== Chaf1b (Chromatin assembly factor 1 subunit B), Rattus norvegicus ==

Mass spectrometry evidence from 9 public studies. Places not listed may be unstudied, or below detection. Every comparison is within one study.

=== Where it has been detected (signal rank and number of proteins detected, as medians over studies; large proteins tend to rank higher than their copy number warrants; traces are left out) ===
• heart primordium; rank 2200 of 7200 (1 study)
• thymus; rank 2000 of 3800 (1 study)
• astrocytes; rank 2000 of 3700 (1 study)
• R28 cells; rank 2500 of 4200 (1 study)
• primitive heart tube; rank 3400 of 7100 (1 study)
• INS-1E cells; rank 5600 of 10000 (1 study)

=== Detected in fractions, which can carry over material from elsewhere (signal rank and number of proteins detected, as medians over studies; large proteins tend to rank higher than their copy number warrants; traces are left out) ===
• INS-1E cells, nucleus; rank 2100 of 9300 (1 study)

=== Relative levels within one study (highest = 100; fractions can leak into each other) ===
• fractions of INS-1E cells: nucleus 100, membranes 22, whole 16, cytoplasm 14

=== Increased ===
• bile acid diet (1% w/w, 10 days) vs control diet [colonic epithelial cells isolated from male Wistar Munich rats]: 1.4x (n=5)
• 3 h after oleic acid vs before treatment [lung tissue of rats]: 3.6x (n=3)
• 24 h after oleic acid vs before treatment [lung tissue of rats]: 2.9x (n=3)

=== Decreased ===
• thapsigargin 200 nM (24 h) vs untreated [rat INS-1E insulinoma cells]: 1.3x (n=2)

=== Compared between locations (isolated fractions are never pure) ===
• cytoplasm vs total lysate [Rattus norvegicus INS-1E cells]: 1.7x lower (n=3)
• nucleus vs total lysate [Rattus norvegicus INS-1E cells]: 5.8x higher (n=3)

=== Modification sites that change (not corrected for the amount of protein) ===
• S417 phosphorylation (Q4V8B4): cyclosporine A (3 days) vs saline vehicle [kidney of Wistar rats]: 2.3x higher (n=4)